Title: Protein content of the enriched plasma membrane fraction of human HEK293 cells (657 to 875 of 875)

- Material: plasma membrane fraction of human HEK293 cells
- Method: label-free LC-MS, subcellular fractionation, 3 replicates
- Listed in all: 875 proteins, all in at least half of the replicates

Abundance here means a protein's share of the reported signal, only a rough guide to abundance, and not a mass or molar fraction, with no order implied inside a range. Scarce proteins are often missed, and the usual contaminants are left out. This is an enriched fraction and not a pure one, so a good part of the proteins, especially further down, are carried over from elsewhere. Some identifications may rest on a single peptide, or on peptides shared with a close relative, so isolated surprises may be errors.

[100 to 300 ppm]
- CDKN2A; annotated in: cytoplasm and nucleus
- CKAP5; annotated in: cytoplasm and cytoskeleton
- DBI
- DRG2; annotated in: nucleus and cytoplasm
- ECI2; annotated in: mitochondrion and peroxisome
- GMPS; annotated in: cytoplasm and cytosol
- HNRNPR; annotated in: nucleus and microsome
- HSD17B10; annotated in: mitochondrion
- NUDCD2; annotated in: chromosome and centromere
- PCBP2; annotated in: nucleus and cytoplasm
- SEPTIN9; annotated in: cytoplasm and cytoskeleton
- SNRPD1; annotated in: cytoplasm and cytosol
- UBE2K; annotated in: cytoplasm

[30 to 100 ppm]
- A0A087X020 – Ribosome maturation protein SBDS
- A0A096LPI6 – Uncharacterized protein
- A0A0C4DFU2 – Superoxide dismutase
- ACAA2
- ACACA; annotated in: cytoplasm and cytosol
- ACIN1
- ADK; annotated in: nucleus and cytoplasm
- ADSS2; annotated in: cytoplasm and mitochondrion
- AIMP2; annotated in: cytoplasm and cytosol
- ALYREF
- ANKFY1; annotated in: cytoplasm and endosome membrane
- ANP32A
- BCCIP; annotated in: nucleus and cytoplasm
- BOP1; annotated in: nucleus and nucleolus
- BYSL; annotated in: cytoplasm and nucleus
- CA8
- CARHSP1; annotated in: cytoplasm and p-body
- CAST
- CCAR2; annotated in: nucleus and cytoplasm
- CDK1; annotated in: nucleus and cytoplasm
- CFL1
- COMT; annotated in: cytoplasm and cell membrane
- COPB2; annotated in: cytoplasm and cytosol
- COPG1; annotated in: cytoplasm and Golgi
- CUTA
- CZIB
- DARS1; annotated in: cytoplasm and cytosol
- DCTN2; annotated in: cytoplasm and cytoskeleton
- DCTN3; annotated in: cytoplasm and cytoskeleton
- DDI2; annotated in: cytoplasm and cytosol
- DDX17; annotated in: nucleus and nucleolus
- DDX21; annotated in: nucleus and nucleolus
- DDX5
- DDX6; annotated in: cytoplasm and p-body
- DFFA; annotated in: cytoplasm
- DNAJC7; annotated in: cytoplasm and nucleus
- DPY30; annotated in: nucleus and Golgi
- DPYSL2; annotated in: cytoplasm and cytosol
- EIF3I; annotated in: cytoplasm
- EIF4A1; annotated in: cytoplasm and perinuclear region
- EIF5; annotated in: cytoplasm
- EMC1; annotated in: endoplasmic reticulum
- EMC2; annotated in: endoplasmic reticulum
- ERLEC1; annotated in: endoplasmic reticulum
- ETFB; annotated in: mitochondrion
- FABP5; annotated in: cytoplasm and nucleus
- FKBP5; annotated in: cytoplasm and nucleus
- FTO; annotated in: nucleus and cytoplasm
- GLUD1; annotated in: mitochondrion and endoplasmic reticulum
- GOLIM4; annotated in: Golgi and endosome membrane
- GOT2; annotated in: mitochondrion and cell membrane
- GRB2; annotated in: nucleus and cytoplasm
- GSTP1; annotated in: cytoplasm and mitochondrion
- H2AZ1; annotated in: nucleus and chromosome
- H7BY58 – Protein-L-isoaspartate O-methyltransferase (EC 2.1.1.77)
- hCG_2043426
- HMBS; annotated in: cytoplasm and cytosol
- HMGB1; annotated in: nucleus and chromosome
- HMGB3
- HMOX2
- HNRNPDL
- HSD17B12; annotated in: endoplasmic reticulum
- IDH1; annotated in: cytoplasm and cytosol
- IGF2BP1; annotated in: nucleus and cytoplasm
- IPO7; annotated in: cytoplasm and nucleus
- ITPR3; annotated in: endoplasmic reticulum and cytoplasmic vesicle
- KPNA6
- LARP1; annotated in: cytoplasm and cytoplasmic granule
- LETM1; annotated in: mitochondrion
- MAP4; annotated in: cytoplasm and cytoskeleton
- MAPK1; annotated in: cytoplasm and cytoskeleton
- MCM2; annotated in: nucleus and chromosome
- MCM7; annotated in: nucleus and chromosome
- METAP2; annotated in: cytoplasm
- MPST; annotated in: cytoplasm and mitochondrion
- MTHFD1L
- MYBBP1A; annotated in: cytoplasm and nucleus
- MYG1; annotated in: nucleus and nucleoplasm
- NDUFS2; annotated in: mitochondrion
- NDUFS7; annotated in: mitochondrion
- NIF3L1; annotated in: cytoplasm and nucleus
- NNT; annotated in: mitochondrion
- NPLOC4; annotated in: cytoplasm and cytosol
- NSUN2; annotated in: nucleus and nucleolus
- NUDC; annotated in: cytoplasm and cytoskeleton
- NUP210; annotated in: nucleus and nuclear pore complex
- OAT; annotated in: mitochondrion
- P4HA2; annotated in: endoplasmic reticulum
- PABPN1; annotated in: nucleus and cytoplasm
- PAFAH1B1; annotated in: cytoplasm and cytoskeleton
- PCNA; annotated in: nucleus
- PDHA1; annotated in: mitochondrion
- PDIA4; annotated in: endoplasmic reticulum and melanosome
- PELP1
- PGAM5; annotated in: mitochondrion
- PGP
- PLOD3; annotated in: rough endoplasmic reticulum and endoplasmic reticulum
- PNP; annotated in: cytoplasm
- PPIC; annotated in: cytoplasm
- PPP1R7; annotated in: nucleus
- PRDX5; annotated in: mitochondrion and cytoplasm
- PRPF19; annotated in: nucleus and nucleoplasm
- PRPF8; annotated in: nucleus
- PRPS2
- PSMA1; annotated in: cytoplasm and nucleus
- PSMB1; annotated in: cytoplasm and nucleus
- PSMB5; annotated in: cytoplasm and nucleus
- PSMB7; annotated in: cytoplasm and nucleus
- PSMC2; annotated in: cytoplasm
- PSMC3
- PSMC4; annotated in: cytoplasm and nucleus
- PSMD3
- PSMD4
- PTPRK; annotated in: cell junction and adherens junction
- PTRHD1
- PUS1
- PYGL; annotated in: cytoplasm and cytosol
- RAB11FIP5; annotated in: cytoplasm and recycling endosome membrane
- RANBP3
- RBM39; annotated in: nucleus
- RBM42
- RFC2; annotated in: nucleus
- RMDN3; annotated in: mitochondrion and cytoplasm
- RPA2; annotated in: nucleus and pml body
- RPL10; annotated in: cytoplasm
- RPL18
- RPL37A; annotated in: cytoplasm
- RPL9; annotated in: cytoplasm
- RPS3A; annotated in: cytoplasm and nucleus
- RRM2; annotated in: cytoplasm and nucleus
- S100A11; annotated in: cytoplasm and nucleus
- SACM1L; annotated in: endoplasmic reticulum and Golgi
- SAMM50; annotated in: mitochondrion and cytoplasm
- SAP18; annotated in: nucleus and cytoplasm
- SARS1
- SART3; annotated in: nucleus and nucleoplasm
- SCIN; annotated in: cytoplasm and cytoskeleton
- SEC23IP; annotated in: cytoplasmic vesicle and copii-coated vesicle membrane
- SERPINB6
- SF3A1; annotated in: nucleus
- SHTN1; annotated in: perikaryon and cell projection
- SKIC8; annotated in: nucleus and cytoplasm
- SNRPD2; annotated in: cytoplasm and cytosol
- SNRPGP15; annotated in: nucleus
- SNU13
- SNX2; annotated in: early endosome membrane and cell projection
- SRI
- SRRT; annotated in: nucleus and nucleoplasm
- SRSF10
- SRSF2
- SSRP1; annotated in: nucleus and nucleolus
- SUMF2
- SUMO2; annotated in: nucleus and pml body
- TARDBP; annotated in: nucleus and cytoplasm
- THOP1; annotated in: cytoplasm
- TIMM44; annotated in: mitochondrion
- TNPO1; annotated in: cytoplasm and nucleus
- TOP2A; annotated in: cytoplasm and nucleus
- TXNDC12; annotated in: endoplasmic reticulum
- UBA2; annotated in: cytoplasm and nucleus
- UBE2I; annotated in: nucleus and cytoplasm
- UQCRC1; annotated in: mitochondrion
- UQCRFS1; annotated in: mitochondrion
- USP14
- USP39; annotated in: nucleus
- USP7; annotated in: nucleus and cytoplasm
- VPS35; annotated in: cytoplasm and membrane
- XPO5; annotated in: nucleus and cytoplasm
- XPOT; annotated in: nucleus and cytoplasm

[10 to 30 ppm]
- A0A087WUB9 – Beta-catenin-like protein 1
- A8MT02 – Small nuclear ribonucleoprotein-associated proteins B and B'
- ACAA1; annotated in: peroxisome
- ADH5; annotated in: cytoplasm
- ARSA
- CANX; annotated in: endoplasmic reticulum and mitochondrion
- COPG2; annotated in: cytoplasm and cytosol
- CTSC; annotated in: lysosome
- DRAP1
- GAA; annotated in: lysosome
- GNL3; annotated in: nucleus and nucleolus
- LIG1; annotated in: nucleus
- MAT2A
- MCM6; annotated in: nucleus and chromosome
- MOV10; annotated in: cytoplasm and p-body
- MTREX; annotated in: nucleus and nucleoplasm
- PSMB4; annotated in: cytoplasm and nucleus
- PSPC1; annotated in: nucleus and nucleolus
- RSL1D1; annotated in: nucleus and nucleolus
- SERBP1; annotated in: cytoplasm and nucleus
- SMCHD1; annotated in: chromosome
- SMS
- SNRPE; annotated in: cytoplasm and cytosol
- SPR; annotated in: cytoplasm
- SRSF3; annotated in: nucleus and cytoplasm
- TPR; annotated in: nucleus and nuclear pore complex
- UBA3

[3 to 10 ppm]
- BUB3; annotated in: nucleus and chromosome
- DAZAP1
- DCTPP1; annotated in: mitochondrion and nucleus
- DDX23; annotated in: nucleus and chromosome
- PDCD6IP; annotated in: cytoplasm and cytosol
- RPL31
- SF3B2; annotated in: nucleus
- SUPT5H; annotated in: nucleus
- TOP1; annotated in: nucleus and nucleolus

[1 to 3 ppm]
- USP9X; annotated in: cytoplasm and cytosol